## ilvA – L-threonine dehydratase biosynthetic IlvA in Staphylococcus aureus [Q2FF63]

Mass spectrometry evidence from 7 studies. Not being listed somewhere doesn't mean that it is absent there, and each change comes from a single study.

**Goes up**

  Staphylococcus aureus USA300 JE2 cultures in BHI broth | cefazolin (16 µg/mL) vs untreated | quantified only in cefazolin (n=3)
  Staphylococcus aureus JE2 (MRSA) cultures grown on agar | growth on bovine serum vs growth on BHI | quantified only in Serum (n=5)
  Staphylococcus aureus JE2 (MRSA) cultures grown on agar | growth in milk vs growth on BHI | quantified only in Milk (n=5)

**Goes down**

  Staphylococcus aureus Newman cells recovered from titanium discs after 24 h | nanopillar surface NW-850-5 vs smooth titanium control surface | 2.6× (n=3)
  S. aureus Newman cultured in TSB | crizotinib (0.5x MIC, 1 h) vs untreated | 13× (n=3)
  S. aureus Newman cultured in TSB | crizotinib (0.5x MIC, 2 h) vs untreated | 42× (n=3)
  Staphylococcus aureus USA300 JE2 strains grown in Mueller-Hinton broth | monensin-resistant mutant 2 vs susceptible parent strain | 2.2× (n=2)
  Staphylococcus aureus USA300 JE2 strains grown in Mueller-Hinton broth | monensin-resistant mutant 3 vs susceptible parent strain | 2× (n=2)
  Staphylococcus aureus USA300 JE2 strains grown in Mueller-Hinton broth | monensin-resistant mutant 4 vs susceptible parent strain | 2.5× (n=2)
  Staphylococcus aureus USA300 LAC wild-type cells grown in TSB | 500 µM 2,2-dipyridyl (6 h) vs untreated | 1.8× (n=3)
  Staphylococcus aureus USA300 Lac (JE2) cells | 6 µM L15 (5 h) vs DMSO | 2× (n=4)
  Staphylococcus aureus JE2 (MRSA) cultures grown on agar | growth in milk vs growth on bovine serum | 1.6× (n=5)